**Protein content of day-22 human iPSC-derived kidney organoids (rows 1–469 of 4222)**

Kidney organoids were grown from human induced pluripotent stem cells and harvested at day 22 of differentiation, about the endpoint of standard protocols. Pooled organoids were split into a detergent-soluble cellular fraction and an insoluble matrix-rich fraction. The two fractions were combined for analysis, so the list reflects whole organoids including the insoluble material.

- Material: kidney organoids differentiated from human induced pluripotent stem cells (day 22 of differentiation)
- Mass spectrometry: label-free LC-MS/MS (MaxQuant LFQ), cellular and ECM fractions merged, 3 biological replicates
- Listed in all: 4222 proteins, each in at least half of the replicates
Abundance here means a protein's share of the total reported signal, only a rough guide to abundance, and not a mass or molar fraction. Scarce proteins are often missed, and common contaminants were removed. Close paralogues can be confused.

Gene	Protein id	Amount (ppm)
H4C1	P62805	84000
H2BC14/H2BC15/H2BC9/…	Q99879	64000
H2AC6/H2AC25/H2AC4	Q93077	44000
H3-7	Q5TEC6	39000
H1-2	P16403	35000
H3-4/H3C15/H3-3A/…	Q16695	35000
ACTB	P60709	18000
H1-5	P16401	16000
ACTG1	P63261	16000
RPS27A	P62979	11000
HNRNPC	P07910	10000
H2AZ2/H2AZ1	Q71UI9	8700
VIM	P08670	8600
GAPDH	P04406	7300
HNRNPA2B1	P22626	6900
H2BC21/H2BC3/H2BC17/…	Q16778	5700
HNRNPU	Q00839	5100
H1-0	P07305	4600
MACROH2A1	O75367	4600
EEF1A1	P68104	4300
HNRNPA0	Q13151	4300
H1-4	P10412	4000
RBMX	P38159	3900
TUBA1A/TUBA3D/TUBA3C/…	Q71U36	3900
HNRNPK	P61978	3900
HNRNPA1	P09651	3900
H2AC21	Q8IUE6	3700
MACROH2A2	Q9P0M6	3700
GSTP1	P09211	3500
HNRNPA3	P51991	3300
HSP90AA1	P07900	3000
HNRNPR	O43390	2900
SMC1A	Q14683	2800
HMGA2	P52926	2800
COL1A1	P02452	2800
ACTC1	P68032	2700
PPIA	P62937	2600
TUBB2B	Q9BVA1	2500
ENO1	P06733	2400
TUBB4B	P68371	2400
LMNB1	P20700	2400
PKM	P14618	2300
RALY	Q9UKM9	2300
HSPA8	P11142	2300
HSP90B1	P14625	2200
MYH10	P35580	2200
YWHAE	P62258	2200
PODXL	O00592	2100
HSPD1	P10809	2000
TUBA1B	P68363	1900
TUBB	P07437	1900
PGK1	P00558	1800
MYH9	P35579	1700
LDHB	P07195	1700
CALR	P27797	1700
PRDX1	Q06830	1600
TPI1	P60174	1600
HMGA1	P17096	1600
HNRNPD	Q14103	1600
ALYREF	Q86V81	1600
ATP5F1B	P06576	1600
SYNCRIP	O60506	1500
HNRNPUL2	Q1KMD3	1500
LDHA	P00338	1500
SET/SETSIP	Q01105	1500
SRSF3	P84103	1500
CFL1	P23528	1400
B4DE59	B4DE59	1400
HSP90AB1	P08238	1400
MDH2	P40926	1400
HSPA5	P11021	1400
PPIB	P23284	1400
SFPQ	P23246	1300
HP1BP3	Q5SSJ5	1300
PDIA3	P30101	1300
ATP5F1A	P25705	1300
FAM98B	Q52LJ0	1300
MFAP2	P55001	1300
PDIA6	Q15084	1300
SRSF1	Q07955	1300
HNRNPM	P52272	1300
IGF2BP1	Q9NZI8	1300
ANXA2/ANXA2P2	P07355	1300
PFN1	P07737	1300
ACTN4	O43707	1300
H1-3	P16402	1200
MIF	P14174	1200
MYL12A/MYL12B	P19105	1200
COL1A2	P08123	1200
MYH14	Q7Z406	1200
ALDOA	P04075	1200
HNRNPH1	P31943	1200
HMGN2	P05204	1200
HSPA6/HSPA7	P17066	1100
ILF2	Q12905	1100
HNRNPDL	O14979	1100
TPM4	P67936	1000
CANX	P27824	1000
ANP32A	P39687	1000
DDX17	Q92841	1000
MT2A	P02795	990
RAB1A	P62820	980
MT1H/MT1HL1	P80294	970
PRDX3	P30048	970
SERPINH1	P50454	960
HSPE1	P61604	920
CLU	P10909	920
HSPA9	P38646	920
SRSF7	Q16629	910
PCBP1	Q15365	900
DDX39B	Q13838	900
ANXA4	P09525	890
HMGB1/HMGB1P1	P09429	890
PEBP1	P30086	890
RPS12	P25398	890
MPST	P25325	860
RAB6A	P20340	860
AHNAK	Q09666	850
PHB2	Q99623	850
PHGDH	O43175	840
CIRBP	Q14011	830
PPP2R1A	P30153	810
ILF3	Q12906	810
MATR3	A8MXP9	800
MRTO4	Q9UKD2	790
YWHAZ	P63104	790
TXN	P10599	790
RPS3A	P61247	780
HNRNPAB	Q99729	780
PRDX6	P30041	770
NCL	P19338	770
ANXA6	P08133	760
RPL23	P62829	760
RPS20	P60866	760
ANXA1	P04083	750
KRT18	P05783	750
PTBP1	P26599	750
CBX5	P45973	750
IDH2	P48735	740
RPS28	P62857	740
NAP1L1	P55209	740
RPSA/RPSA2	P08865	740
CBX3	Q13185	720
NPM1	P06748	720
RPN2	P04844	720
ATPAF1	Q5TC12	710
PRKCSH	P14314	700
GANAB	Q14697	700
PSMD11	O00231	700
SERBP1	Q8NC51	700
RPS16	P62249	700
HNRNPL	P14866	690
COL3A1	P02461	670
VDAC1	P21796	670
RBM17	Q96I25	670
DPM1	O60762	670
RPL18	Q07020	660
RPLP0	P05388	660
TUFM	P49411	660
DNMT1	P26358	650
NONO	Q15233	650
MTOR	P42345	650
PGAM1	P18669	650
FBL	P22087	640
VCP	P55072	640
RPL27A	P46776	640
RPS3	P23396	630
PRDX2	P32119	630
RPN1	P04843	630
H2AC18/H2AC20/H2AC11/…	Q6FI13	630
RPL4	P36578	630
H2AC14/H2AC12/H2AC11/…	Q99878	620
AKAP12	Q02952	620
RPL10A	P62906	620
EEF1B2	P24534	620
SLC25A5	P05141	620
LMNA	P02545	620
NME2	P22392	610
PLEC	Q15149	610
ELAVL1	Q15717	610
RPL23A	P62750	610
SNRPE	P62304	600
PGRMC1	O00264	600
PTGES3	Q15185	600
HSPA1A/HSPA1B	P0DMV8	600
PSMA6	P60900	600
HNRNPH3	P31942	600
RPS6	P62753	590
EIF4A1	P60842	590
H1-10	Q92522	590
SAFB2	Q14151	590
RTN4	Q9NQC3	590
CD81	P60033	590
NHERF1	O14745	590
ST13/ST13P5	P50502	580
COL18A1	P39060	580
RPS13	P62277	580
RPL7A	P62424	580
CHTOP	Q9Y3Y2	580
TRIM28	Q13263	580
ACAD9	Q9H845	570
FLNA	P21333	570
RPS8	P62241	570
MOB4	Q9Y3A3	570
CKAP4	Q07065	560
ECHS1	P30084	560
SRSF6	Q13247	560
BANF1	O75531	560
EIF5A/EIF5AL1/EIF5A2	P63241	560
SULT1E1	P49888	550
RACK1	P63244	550
BSG	P35613	550
RPL12	P30050	550
EZR	P15311	550
RPS23	P62266	550
CAP1	Q01518	550
ACAA2	P42765	550
QPRT	Q15274	550
SRSF9	Q13242	540
SPTAN1	A0A0D9SF54	540
SLC25A3	Q00325	540
APEX1	P27695	540
LRRC59	Q96AG4	540
FUS	P35637	540
RPL30	P62888	540
EEF1D	P29692	530
EEF2	P13639	530
PARK7	Q99497	530
SNRPD3	P62318	530
KHSRP	Q92945	530
H2BC9/H2BC5/H2BC4/…	Q93079	530
SOD1	P00441	530
RPS10	A0A1W2PQS6	530
RPS5	P46782	520
MT-CO2	P00403	520
SUMO2/SUMO4	P61956	520
CGN	Q9P2M7	520
RPS19	P39019	510
ACO2	Q99798	510
CLTC	Q00610	510
RPL5	P46777	500
RPL22	P35268	500
RPS4X	P62701	500
SUB1	P53999	500
LMNB2	Q03252	500
PCBP2	Q15366	500
ACIN1	Q9UKV3	500
RPL11	P62913	490
CLIC1	O00299	490
LAMA5	O15230	490
ARF1/ARF3	P84077	490
XRCC6	P12956	490
CLIC5	Q9NZA1	480
MSN	P26038	480
HMGB2	P26583	480
ALDH1A1	P00352	480
CYB5R3	P00387	480
RBP1	P09455	480
MYL6B	P14649	480
IGF2BP2	Q9Y6M1	480
HSPB1	P04792	470
P4HB	P07237	470
RSL1D1	O76021	470
SYNE1	Q8NF91	470
ATP5PO	P48047	470
MAN2C1	Q9NTJ4	470
SUPT16H	Q9Y5B9	470
PABPN1/BCL2L2	Q86U42	470
ARF4	P18085	470
RPL36	Q9Y3U8	470
SF3B3	Q15393	470
RPL13	P26373	460
VDAC2	P45880	460
TMED10	P49755	460
CSTB	P04080	460
LAMC1	P11047	460
ACT	Q562L9	460
SPTBN1	Q01082	460
RPL6	Q02878	460
PSIP1	O75475	450
UBA1	P22314	450
RPS2	P15880	450
RPS9	P46781	450
TOP2B	Q02880	450
RPL24	P83731	450
RPL27	P61353	450
XRCC5	P13010	450
IGF2BP3	O00425	450
TRA2B	P62995	450
ANP32B	Q92688	440
RPS26/RPS26P11	P62854	440
SRSF2	Q01130	440
HTRA1	Q92743	440
PDIA4	P13667	440
TKT	P29401	440
SEPTIN2	Q15019	430
RPL7	P18124	430
EMILIN1	Q9Y6C2	430
SRP9	P49458	430
RPS25	P62851	430
SNRPD2	P62316	430
FSCN1	Q16658	430
CCT2	P78371	430
RPL19	P84098	430
CCT6A	P40227	430
MAP4	P27816	420
ARHGDIA	P52565	420
PRKDC	P78527	420
TMPO	P42166	420
BCAM	P50895	420
LMAN1	P49257	420
RPLP2	P05387	420
PHB1	P35232	420
EEF1G	P26641	420
PPP1CA	P62136	420
ERH	P84090	410
SAFB	Q15424	410
YWHAQ	P27348	410
SRSF10	O75494	410
ECH1	Q13011	410
B4DVJ0	B4DVJ0	410
RPL18A	Q02543	410
NPHS2	Q9NP85	410
HDGF	P51858	410
RUVBL1	Q9Y265	400
CRB2	Q5IJ48	400
CYB5A	P00167	400
RPS15A	P62244	400
COL6A3	P12111	400
C1QBP	Q07021	400
CALM2/CALM1/CALM3	P0DP24	400
FKBP3	Q00688	390
SYNPO	Q8N3V7	390
SMARCA5	O60264	390
STRBP	Q96SI9	390
CTSB	P07858	390
ECI2	O75521	390
WDR1	O75083	390
PNN	Q9H307	390
RPL35	P42766	390
NUMA1	Q14980	380
ADH5	P11766	380
NAP1L4	Q99733	380
TPT1	P13693	380
RAN	P62826	380
RTCB	Q9Y3I0	380
TPM3	P06753	380
COL4A2	P08572	380
NIPSNAP1	Q9BPW8	380
HADHA	P40939	380
CALU	O43852	380
MAOB	P27338	380
LGALS1	P09382	380
RPL10	P27635	370
SRP14	P37108	370
MDH1	P40925	370
DDX27	Q96GQ7	370
CBX1	P83916	370
MARCKS	P29966	370
CTSD	P07339	370
RPL8	P62917	370
TJP1	Q07157	370
ANXA5	P08758	360
PRDX5	P30044	360
AHCY	P23526	360
RPS14	P62263	360
UQCRC1	P31930	360
CAND1	Q86VP6	360
ALDH6A1	Q02252	360
RAB11B	Q15907	360
RPL31	P62899	360
ATP1A1	P05023	360
RPL3	P39023	360
GOT2	P00505	360
ACADVL	P49748	360
HSD17B10	Q99714	360
PRPF8	Q6P2Q9	360
YWHAG	P61981	350
RAB5C	P51148	350
RPS18	P62269	350
DDOST	P39656	340
PALS1	Q8N3R9	340
RPL17	P18621	340
CAPZA2	P47755	340
GSTK1	Q9Y2Q3	340
CENPV	Q7Z7K6	340
UBTF	P17480	340
DDX5	P17844	340
HARS1	P12081	340
DPYSL2	Q16555	340
PA2G4	Q9UQ80	340
RHOA	P61586	330
SNRPD1	P62314	330
PFKL	P17858	330
KDM5A	P29375	330
SEPTIN11	Q9NVA2	330
CNDP2	Q96KP4	330
RPL14	Q6IPH7	330
SEPTIN7	Q16181	330
COTL1	Q14019	330
AGRN	O00468	330
VCAN	P13611	330
RNPS1	Q15287	330
RPL32	P62910	330
SEPTIN9	Q9UHD8	330
NOP56	O00567	320
ERP29	P30040	320
EPCAM	P16422	320
CTSC	P53634	320
TALDO1	P37837	320
ANP32E	Q9BTT0	320
NACA	E9PAV3	320
TPP1	O14773	320
ACAT1	P24752	320
TMEM109	Q9BVC6	320
ATOX1	O00244	320
PGD	P52209	320
YBX1	P67809	320
EWSR1	Q01844	320
COL4A1	P02462	320
PARP1	P09874	320
DDX1	Q92499	320
UQCRC2	P22695	320
SNU13	P55769	310
PRKAR2A	P13861	310
TLN1	Q9Y490	310
DHX9	Q08211	310
DYNLL1	P63167	310
YWHAB	P31946	310
CCT8	P50990	310
PTMA	P06454	310
PDZK1/PDZK1P1	Q5T2W1	310
GDI2	P50395	310
GATD3	P0DPI2	300
UQCR10	Q9UDW1	300
MYO6	Q9UM54	300
NOP58	Q9Y2X3	300
HINT1	P49773	300
PSMA5	P28066	300
RPL26L1	Q9UNX3	300
NUDT21	O43809	300
SSRP1	Q08945	300
RPS17	P08708	290
ATP5F1C	P36542	290
CRYZ	Q08257	290
KPNB1	Q14974	290
PABPC1	P11940	290
CAPZB	P47756	290
GYS1	P13807	280
ATP5F1D	P30049	280
CTNND1	O60716	280
DDX3X	O00571	280
EIF4A2	Q14240	280
ITGB1	P05556	280
SNRPA1	P09661	280
SNRPB/SNRPN	P14678	280
CTNNA1	P35221	280
GNAI2	P04899	280
ALCAM	Q13740	280
DCTN2	Q13561	280
RPL34	P49207	280
EFTUD2	Q15029	280
COPA	P53621	280
NHERF2	Q15599	270
RAB7A	P51149	270
NUCKS1	Q9H1E3	270
ECI1	P42126	270
RAB14	P61106	270
RPL9	P32969	270

Values are each protein's share of the total signal, not absolute amounts. Histones and heterogeneous nuclear ribonucleoproteins lead the list, as expected when a detergent-insoluble, chromatin-containing fraction is merged with the soluble lysate. Cell-type markers among the abundant proteins include the podocyte protein podocalyxin, stromal collagen I and vimentin, and HMGA2, a protein typical of fetal and progenitor cells.